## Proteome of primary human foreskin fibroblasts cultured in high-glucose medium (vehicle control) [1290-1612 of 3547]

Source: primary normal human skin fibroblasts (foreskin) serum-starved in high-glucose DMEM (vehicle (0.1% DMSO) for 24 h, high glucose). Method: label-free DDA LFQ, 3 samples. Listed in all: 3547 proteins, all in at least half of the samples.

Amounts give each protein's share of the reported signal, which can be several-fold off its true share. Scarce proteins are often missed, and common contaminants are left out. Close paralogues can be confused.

WDR6 [Q9NNW5]: 88 ppm; ALDH1B1 [P30837]: 88 ppm; PXDN [Q92626]: 88 ppm; ARL3 [P36405]: 88 ppm; MAPK3 [P27361]: 88 ppm; SMC3 [Q9UQE7]: 88 ppm; AIP [O00170]: 88 ppm; RPL29 [P47914]: 88 ppm; YKT6 [O15498]: 87 ppm; GGH [Q92820]: 87 ppm; MCM4 [P33991]: 87 ppm; PLAA [Q9Y263]: 87 ppm; AP1M1 [Q9BXS5]: 87 ppm; DOCK7 [Q96N67]: 87 ppm.
MAP2K2 [P36507]: 87 ppm; LMOD1 [P29536]: 87 ppm; ECE1 [P42892]: 87 ppm; XPO7 [Q9UIA9]: 87 ppm; CTHRC1 [Q96CG8]: 87 ppm; UBE2K [P61086]: 87 ppm; AK2 [P54819]: 87 ppm; SF1 [Q15637]: 86 ppm; G3BP2 [Q9UN86]: 86 ppm; DYNC1LI2 [O43237]: 86 ppm; FADS2 [O95864]: 86 ppm; GFUS [Q13630]: 86 ppm; LMF2 [Q9BU23]: 86 ppm; DDAH2 [O95865]: 86 ppm.
CDV3 [Q9UKY7]: 86 ppm; NPTN [Q9Y639]: 86 ppm; PPP2R5D [Q14738]: 86 ppm; SAFB [Q15424]: 86 ppm; C11orf68 [Q9H3H3]: 86 ppm; HDAC2 [Q92769]: 85 ppm; PSPC1 [Q8WXF1]: 85 ppm; WASHC5 [Q12768]: 85 ppm; VKORC1 [Q9BQB6]: 85 ppm; MBOAT7 [Q96N66]: 85 ppm; TRA2B [P62995]: 84 ppm; CD9 [P21926]: 84 ppm; RTN3 [O95197]: 84 ppm; GBP1 [P32455]: 84 ppm.
DCTN3 [O75935]: 84 ppm; FBLN1 [P23142]: 84 ppm; FEN1 [P39748]: 84 ppm; DKK1 [O94907]: 84 ppm; MLEC [Q14165]: 83 ppm; SNRPA1 [P09661]: 83 ppm; FGF2 [P09038]: 83 ppm; METAP1 [P53582]: 83 ppm; PFN2 [P35080]: 83 ppm; SWAP70 [Q9UH65]: 83 ppm; MTHFD1L [Q6UB35]: 83 ppm; NUP155 [O75694]: 83 ppm; RIC8A [Q9NPQ8]: 83 ppm; ATP13A1 [Q9HD20]: 83 ppm.
ABI1 [Q8IZP0]: 83 ppm; ATP6V1C1 [P21283]: 83 ppm; GLB1 [P16278]: 83 ppm; CDIPT [O14735]: 83 ppm; CPT1A [P50416]: 83 ppm; SNU13 [P55769]: 83 ppm; UBXN1 [Q04323]: 83 ppm; NUP62 [P37198]: 83 ppm; DNAJA2 [O60884]: 82 ppm; RAB1B [Q9H0U4]: 82 ppm; FLOT1 [O75955]: 82 ppm; GALNT2 [Q10471]: 82 ppm; ATP5F1D [P30049]: 82 ppm; EIF1 [P41567]: 82 ppm.
GLUL [P15104]: 81 ppm; HNRNPH2 [P55795]: 81 ppm; ITGA3 [P26006]: 81 ppm; MAP4K4/TNIK [O95819]: 81 ppm; H6PD [O95479]: 81 ppm; BAG3 [O95817]: 81 ppm; MTDH [Q86UE4]: 81 ppm; HACD3 [Q9P035]: 81 ppm; COPS5 [Q92905]: 80 ppm; CHCHD3 [Q9NX63]: 80 ppm; PACSIN2 [Q9UNF0]: 80 ppm; SEC24A [O95486]: 80 ppm; RCC1 [P18754]: 80 ppm; SUCLG1 [P53597]: 80 ppm.
SDF4 [Q9BRK5]: 80 ppm; ATP5PF [P18859]: 80 ppm; DPY30 [Q9C005]: 79 ppm; CAB39 [Q9Y376]: 79 ppm; APEH [P13798]: 79 ppm; ECI1 [P42126]: 79 ppm; TRIO [O75962]: 79 ppm; VBP1 [P61758]: 79 ppm; NSUN2 [Q08J23]: 79 ppm; NEK9 [Q8TD19]: 79 ppm; UFD1 [Q92890]: 79 ppm; COX6B1 [P14854]: 79 ppm; STAT6 [P42226]: 79 ppm; UBE2M [P61081]: 79 ppm.
PTPN11 [Q06124]: 79 ppm; TM9SF3 [Q9HD45]: 79 ppm; SNRPF [P62306]: 79 ppm; RBM39 [Q14498]: 79 ppm; TBL2 [Q9Y4P3]: 79 ppm; PMM2 [O15305]: 78 ppm; UNC45A [Q9H3U1]: 78 ppm; ERAP1 [Q9NZ08]: 78 ppm; ARHGAP18 [Q8N392]: 78 ppm; TOP1 [P11387]: 78 ppm; NOP58 [Q9Y2X3]: 78 ppm; GMPPA [Q96IJ6]: 78 ppm; HCFC1 [P51610]: 77 ppm; EIF4A2 [Q14240]: 77 ppm.
TIAL1 [Q01085]: 77 ppm; DPM1 [O60762]: 77 ppm; ANP32E [Q9BTT0]: 77 ppm; MMP14 [P50281]: 77 ppm; HEBP1 [Q9NRV9]: 77 ppm; UCHL3 [P15374]: 77 ppm; CLDN11 [O75508]: 77 ppm; SDHB [P21912]: 77 ppm; PYCR1 [P32322]: 76 ppm; FAH [P16930]: 76 ppm; IGFBP3 [P17936]: 76 ppm; BGN [P21810]: 76 ppm; DDX23 [Q9BUQ8]: 76 ppm; NCBP1 [Q09161]: 76 ppm.
ATP5MK [Q96IX5]: 76 ppm; TJP1 [Q07157]: 76 ppm; MESD [Q14696]: 75 ppm; ACIN1 [Q9UKV3]: 75 ppm; GSDMD [P57764]: 75 ppm; MOV10 [Q9HCE1]: 75 ppm; DIABLO [Q9NR28]: 75 ppm; ME1 [P48163]: 75 ppm; MRE11 [P49959]: 74 ppm; CUTA [O60888]: 74 ppm; ERLIN1 [O75477]: 74 ppm; PSIP1 [O75475]: 74 ppm; ABCD3 [P28288]: 74 ppm; TLN2 [Q9Y4G6]: 74 ppm.
SLC12A4 [Q9UP95]: 74 ppm; TMEM119 [Q4V9L6]: 74 ppm; COX6C [P09669]: 73 ppm; GCLM [P48507]: 73 ppm; CROCC [Q5TZA2]: 73 ppm; ARFGAP3 [Q9NP61]: 73 ppm; PLD3 [Q8IV08]: 73 ppm; MMS19 [Q96T76]: 73 ppm; CAP2 [P40123]: 73 ppm; RPL37A [P61513]: 73 ppm; CBX5 [P45973]: 72 ppm; PDCD5 [O14737]: 72 ppm; SPCS3 [P61009]: 72 ppm; PDCD4 [Q53EL6]: 72 ppm.
GSDME [O60443]: 72 ppm; SEC23IP [Q9Y6Y8]: 72 ppm; DKC1 [O60832]: 72 ppm; SLFN5 [Q08AF3]: 72 ppm; HEXA [P06865]: 72 ppm; SGTA [O43765]: 72 ppm; NRAS [P01111]: 72 ppm; MTA2 [O94776]: 72 ppm; DAB2 [P98082]: 71 ppm; KCTD12 [Q96CX2]: 71 ppm; RAB18 [Q9NP72]: 71 ppm; CHD4 [Q14839]: 71 ppm; UBA3 [Q8TBC4]: 71 ppm; DYNLT1 [P63172]: 71 ppm.
DSP [P15924]: 71 ppm; PML [P29590]: 70 ppm; EIF3J [O75822]: 70 ppm; GATD3 [P0DPI2]: 70 ppm; TXNDC12 [O95881]: 70 ppm; NUP133 [Q8WUM0]: 70 ppm; NDUFA8 [P51970]: 70 ppm; NDUFS2 [O75306]: 70 ppm; AAAS [Q9NRG9]: 70 ppm; TBCB [Q99426]: 70 ppm; NUP160 [Q12769]: 70 ppm; FKBP11 [Q9NYL4]: 69 ppm; RBM25 [P49756]: 69 ppm; DRG1 [Q9Y295]: 69 ppm.
PFKM [P08237]: 69 ppm; ACBD3 [Q9H3P7]: 69 ppm; TAX1BP3 [O14907]: 69 ppm; SLK [Q9H2G2]: 69 ppm; SPATS2L [Q9NUQ6]: 69 ppm; EIF2B1 [Q14232]: 69 ppm; PSME3 [P61289]: 69 ppm; SPTLC1 [O15269]: 69 ppm; NT5C2 [P49902]: 69 ppm; RPS29 [P62273]: 68 ppm; SMC2 [O95347]: 68 ppm; YAP1 [P46937]: 68 ppm; ITGA6 [P23229]: 68 ppm; ACTL6A [O96019]: 68 ppm.
FARP1 [Q9Y4F1]: 68 ppm; SUMF2 [Q8NBJ7]: 68 ppm; OPA1 [O60313]: 68 ppm; LRRFIP1 [Q32MZ4]: 68 ppm; SLIT2 [O94813]: 68 ppm; CYB5R1 [Q9UHQ9]: 67 ppm; EPB41L3 [Q9Y2J2]: 67 ppm; TM9SF2 [Q99805]: 67 ppm; TIMM44 [O43615]: 67 ppm; LAMB1 [P07942]: 67 ppm; STK24 [Q9Y6E0]: 67 ppm; LUM [P51884]: 67 ppm; HMGCL [P35914]: 67 ppm; VPS4B [O75351]: 67 ppm.
TXLNA [P40222]: 66 ppm; PRMT5 [O14744]: 66 ppm; CYC1 [P08574]: 66 ppm; HEBP2 [Q9Y5Z4]: 66 ppm; ACAA1 [P09110]: 66 ppm; RPS6KA3 [P51812]: 66 ppm; NUDT5 [Q9UKK9]: 66 ppm; ARHGEF1 [Q92888]: 66 ppm; UBE2Z [Q9H832]: 66 ppm; CARHSP1 [Q9Y2V2]: 66 ppm; PDCD10 [Q9BUL8]: 65 ppm; ZNF207 [O43670]: 65 ppm; SART3 [Q15020]: 65 ppm; CNTNAP1 [P78357]: 65 ppm.
SNRPC [P09234]: 65 ppm; RBBP7 [Q16576]: 65 ppm; PPP5C [P53041]: 65 ppm; PPIC [P45877]: 65 ppm; MCRIP1 [C9JLW8]: 65 ppm; DNAJC3 [Q13217]: 65 ppm; MYO6 [Q9UM54]: 64 ppm; PPFIBP1 [Q86W92]: 64 ppm; ATP6V1H [Q9UI12]: 64 ppm; SMU1 [Q2TAY7]: 64 ppm; PRKRA [O75569]: 64 ppm; PPP1R18 [Q6NYC8]: 64 ppm; MICAL1 [Q8TDZ2]: 64 ppm; MAP1S [Q66K74]: 64 ppm.
FKBP8 [Q14318]: 64 ppm; SPRYD4 [Q8WW59]: 64 ppm; PPA2 [Q9H2U2]: 64 ppm; THOP1 [P52888]: 64 ppm; GMPPB [Q9Y5P6]: 64 ppm; TP53BP1 [Q12888]: 64 ppm; OXCT1 [P55809]: 64 ppm; PURA [Q00577]: 63 ppm; MSH2 [P43246]: 63 ppm; NDUFB10 [O96000]: 63 ppm; CYP51A1 [Q16850]: 63 ppm; MYG1 [Q9HB07]: 63 ppm; GRPEL1 [Q9HAV7]: 63 ppm; RNF213 [Q63HN8]: 63 ppm.
NDUFA10 [O95299]: 63 ppm; SMARCC2 [Q8TAQ2]: 63 ppm; CCN2 [P29279]: 63 ppm; RMDN1 [Q96DB5]: 62 ppm; IMPA1 [P29218]: 62 ppm; PMVK [Q15126]: 62 ppm; PAFAH1B3 [Q15102]: 62 ppm; RFTN1 [Q14699]: 62 ppm; BCAT1 [P54687]: 62 ppm; NIT2 [Q9NQR4]: 62 ppm; SMARCA5 [O60264]: 62 ppm; COPZ1 [P61923]: 62 ppm; ASNS [P08243]: 62 ppm; ABCC1 [P33527]: 62 ppm.
PTP4A2 [Q12974]: 62 ppm; ASCC3 [Q8N3C0]: 62 ppm; ITPR3 [Q14573]: 62 ppm; XRN2 [Q9H0D6]: 62 ppm; CDH2 [P19022]: 62 ppm; FDXR [P22570]: 62 ppm; DNAJC8 [O75937]: 61 ppm; CIRBP [Q14011]: 61 ppm; CSNK2B [P67870]: 61 ppm; PGM2 [Q96G03]: 61 ppm; MPZL1 [O95297]: 61 ppm; HSD17B11 [Q8NBQ5]: 61 ppm; STAT2 [P52630]: 61 ppm; CPSF7 [Q8N684]: 61 ppm.
ABCF1 [Q8NE71]: 61 ppm; SCCPDH [Q8NBX0]: 61 ppm; SLIRP [Q9GZT3]: 61 ppm; RBM12 [Q9NTZ6]: 61 ppm; PDLIM2 [Q96JY6]: 61 ppm; EXOC7 [Q9UPT5]: 60 ppm; PMPCA [Q10713]: 60 ppm; MFSD10 [Q14728]: 60 ppm; PDE5A [O76074]: 60 ppm; ADSL [P30566]: 60 ppm; RPA1 [P27694]: 60 ppm; ACAD9 [Q9H845]: 60 ppm; SAMM50 [Q9Y512]: 60 ppm; IDE [P14735]: 59 ppm.
SRSF10 [O75494]: 59 ppm; DDX39A [O00148]: 59 ppm; PAPSS1 [O43252]: 59 ppm; ERC1 [Q8IUD2]: 59 ppm; ABRACL [Q9P1F3]: 59 ppm; PLCB3 [Q01970]: 59 ppm; GYG1 [P46976]: 59 ppm; DGKA [P23743]: 59 ppm; OPTN [Q96CV9]: 59 ppm; CUL2 [Q13617]: 59 ppm; NLN [Q9BYT8]: 59 ppm; TIPRL [O75663]: 59 ppm; RER1 [O15258]: 59 ppm; GNPNAT1 [Q96EK6]: 59 ppm.
PGM5 [Q15124]: 58 ppm; PLAUR [Q03405]: 58 ppm; TOM1 [O60784]: 58 ppm; MGLL [Q99685]: 58 ppm; ARL8A [Q96BM9]: 58 ppm; DNMT1 [P26358]: 58 ppm; RAB3GAP2 [Q9H2M9]: 58 ppm; UBLCP1 [Q8WVY7]: 58 ppm; 40S ribosomal protein S15a (H3BN98): 58 ppm; LPXN [O60711]: 58 ppm; MME [P08473]: 58 ppm; SRSF9 [Q13242]: 58 ppm; TTLL12 [Q14166]: 58 ppm; MTCH1 [Q9NZJ7]: 58 ppm.
NDUFAB1 [O14561]: 58 ppm.